**Oryza sativa PPDK2 (Pyruvate, phosphate dikinase 2)**

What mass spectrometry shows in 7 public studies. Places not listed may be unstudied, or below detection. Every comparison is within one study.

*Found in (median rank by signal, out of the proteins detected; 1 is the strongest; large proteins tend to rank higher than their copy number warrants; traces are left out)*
- seed [#360 of 6000 (1 study)]
- leaf [#590 of 6200 (5 studies, 410 to 1900)]
- leaf (Oryza sativa with Magnaporthe oryzae) [#740 of 2300 (1 study)]
- seedling [#1600 of 4200 (1 study)]

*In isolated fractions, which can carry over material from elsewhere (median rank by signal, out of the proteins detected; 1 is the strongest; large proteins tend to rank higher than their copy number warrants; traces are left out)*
- mature grain, starch granules [#140 of 1200 (1 study)]

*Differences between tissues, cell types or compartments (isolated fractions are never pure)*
- Oryza sativa | seed vs leaf | 2.2-fold higher (n=3)